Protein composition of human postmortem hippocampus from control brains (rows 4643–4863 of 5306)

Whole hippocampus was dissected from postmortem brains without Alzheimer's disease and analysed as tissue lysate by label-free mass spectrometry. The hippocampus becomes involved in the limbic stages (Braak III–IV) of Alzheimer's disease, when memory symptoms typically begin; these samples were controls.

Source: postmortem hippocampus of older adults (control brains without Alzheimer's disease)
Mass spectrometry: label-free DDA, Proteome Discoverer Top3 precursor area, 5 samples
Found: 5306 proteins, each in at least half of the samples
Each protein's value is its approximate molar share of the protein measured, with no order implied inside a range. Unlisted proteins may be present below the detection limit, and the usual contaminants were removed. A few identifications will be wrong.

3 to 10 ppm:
ABCC4 [O15439]
AKAP1 [Q92667]
ALDH1B1 [P30837]
AMT [P48728]
ANKRD13A [Q8IZ07]
ANKRD28 [O15084]
AOC3 [Q16853]
ARHGEF1 [Q92888]
ARHGEF4 [Q9NR80]
ATRX [P46100]
B3GLCT [Q6Y288]
BBS2 [Q9BXC9]
BIN3 [Q9NQY0]
BMP2K [Q9NSY1]
CALD1 [Q05682]
CASTOR1 [Q8WTX7]
CCDC86 [Q9H6F5]
CCDC90B [Q9GZT6]
CDC16 [Q13042]
CDC37L1 [Q7L3B6]
CERS1 [P27544]
CFDP1 [Q9UEE9]
CIAO1 [O76071]
CLPX [O76031]
CLYBL [Q8N0X4]
COLGALT1 [Q8NBJ5]
COPS6 [Q7L5N1]
CPTP [Q5TA50]
CRHBP [P24387]
CSTF2 [P33240]
DAPK1 [P53355]
DEPTOR [Q8TB45]
DNAJC16 [Q9Y2G8]
DNAJC30 [Q96LL9]
DNAL4 [O96015]
EFL1 [Q7Z2Z2]
ELOVL1 [Q9BW60]
ENC1 [O14682]
EPHB6 [O15197]
FBXO31 [Q5XUX0]
FEZ1 [Q99689]
FIBCD1 [Q8N539]
GALNT16 [Q8N428]
GFRA1 [P56159]
GLDC [P23378]
GLUD2 [P49448]
GNG4 [P50150]
GOLGA5 [Q8TBA6]
GOLGA8O [A6NCC3]
GOLPH3L [Q9H4A5]
GPR162 [Q16538]
H3C1 [P68431]
HBB [P68871]
HMGN5 [P82970]
HS2ST1 [Q7LGA3]
HSPA12B [Q96MM6]
HVCN1 [Q96D96]
IK [Q13123]
IL1RAPL1 [Q9NZN1]
ITGB5 [P18084]
JAK1 [P23458]
KCNC2 [Q96PR1]
KCNH1 [O95259]
KCNN2 [Q9H2S1]
KCTD2 [Q14681]
KLK6 [Q92876]
LAMTOR1 [Q6IAA8]
LSG1 [Q9H089]
LTN1 [O94822]
MAP7D2 [Q96T17]
MFAP2 [P55001]
MICALL1 [Q8N3F8]
MIPEP [Q99797]
MPP3 [Q13368]
MRPL34 [Q9BQ48]
MX2 [P20592]
MYO9A [B2RTY4]
NDFIP1 [Q9BT67]
NEURL4 [Q96JN8]
NFIX [Q14938]
NRSN1 [Q8IZ57]
NTNG1 [Q9Y2I2]
NTNG2 [Q96CW9]
NUCB2 [P80303]
NWD2 [Q9ULI1]
OLFM2 [O95897]
PCDHGC5 [Q9Y5F6]
PDLIM2 [Q96JY6]
PELP1 [Q8IZL8]
PES1 [O00541]
PGM5 [Q15124]
PHKG2 [P15735]
PHYKPL [Q8IUZ5]
PLD2 [O14939]
PNMA2 [Q9UL42]
PODXL2 [Q9NZ53]
POLRMT [O00411]
PPP1CA [P62136]
PPP1R3F [Q6ZSY5]
QTRT1 [Q9BXR0]
RAP1GDS1 [P52306]
RAP2C [Q9Y3L5]
RBM10 [P98175]
RBM3 [P98179]
RCSD1 [Q6JBY9]
RETREG3 [Q86VR2]
RETSAT [Q6NUM9]
RNF14 [Q9UBS8]
RNF146 [Q9NTX7]
RNF185 [Q96GF1]
RNF20 [Q5VTR2]
RPS6KC1 [Q96S38]
SEC16A [O15027]
SEPHS1 [P49903]
SLC5A3 [P53794]
SMCR8 [Q8TEV9]
SMG9 [Q9H0W8]
SNRNP40 [Q96DI7]
SNRPB2 [P08579]
SRGAP1 [Q7Z6B7]
TGFB1I1 [O43294]
THOC3 [Q96J01]
THUMPD1 [Q9NXG2]
TMEM165 [Q9HC07]
TMEM178A [Q8NBL3]
TSSC4 [Q9Y5U2]
UAP1 [Q16222]
UBE2E2 [Q96LR5]
UBE2E3 [Q969T4]
UNG [P13051]
USP39 [Q53GS9]
WSB2 [Q9NYS7]
XRCC1 [P18887]
YIPF6 [Q96EC8]
YTHDC1 [Q96MU7]
ZMAT2 [Q96NC0]

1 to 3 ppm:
ACE [P12821]
ACSL6 [Q9UKU0]
AKT1S1 [Q96B36]
ANKIB1 [Q9P2G1]
ARL10 [Q8N8L6]
ATG14 [Q6ZNE5]
BHMT [Q93088]
BRINP2 [Q9C0B6]
C1R [P00736]
C9orf40 [Q8IXQ3]
CARS1 [P49589]
CCDC12 [Q8WUD4]
CDH8 [P55286]
CDK17 [Q00537]
CEP170B [Q9Y4F5]
CLMP [Q9H6B4]
CMIP [Q8IY22]
CNN1 [P51911]
COPRS [Q9NQ92]
CPEB4 [Q17RY0]
CSPG4 [Q6UVK1]
DCAF6 [Q58WW2]
DES [P17661]
EBNA1BP2 [Q99848]
ELAPOR2 [A8MWY0]
FAM50A [Q14320]
FERMT2 [Q96AC1]
FLCN [Q8NFG4]
FYTTD1 [Q96QD9]
GATAD2B [Q8WXI9]
GLS2 [Q9UI32]
GOLIM4 [O00461]
GPD1 [P21695]
HLA-A [P04439]
IFIT3 [O14879]
IRF9 [Q00978]
ITGA2 [P17301]
ITIH3 [Q06033]
LMBR1 [Q8WVP7]
LYZ [P61626]
MCTP1 [Q6DN14]
MFAP1 [P55081]
MNDA [P41218]
MPPED2 [Q15777]
MSRA [Q9UJ68]
MTMR14 [Q8NCE2]
MYBBP1A [Q9BQG0]
NOS1AP [O75052]
NPEPL1 [Q8NDH3]
NPY [P01303]
NUP107 [P57740]
NUP85 [Q9BW27]
NXF1 [Q9UBU9]
OTUD4 [Q01804]
PDE4D [Q08499]
PDE8A [O60658]
PDE8B [O95263]
PDLIM7 [Q9NR12]
PDXDC1 [Q6P996]
PEMT [Q9UBM1]
PPIG [Q13427]
PPP1R37 [O75864]
PRKD1 [Q15139]
PTCD3 [Q96EY7]
PUS1 [Q9Y606]
RABL2B [Q9UNT1]
RPIA [P49247]
SAA2 [P0DJI9]
SEC61A1 [P61619]
SELENOO [Q9BVL4]
SLC48A1 [Q6P1K1]
SMAD1 [Q15797]
SNX8 [Q9Y5X2]
SRP14 [P37108]
SYK [P43405]
SYMPK [Q92797]
TBC1D22A [Q8WUA7]
TIMM8B [Q9Y5J9]
TMEM175 [Q9BSA9]
TNFRSF21 [O75509]
UGDH [O60701]
VANGL2 [Q9ULK5]
XRN2 [Q9H0D6]
ZDHHC17 [Q8IUH5]
ZDHHC9 [Q9Y397]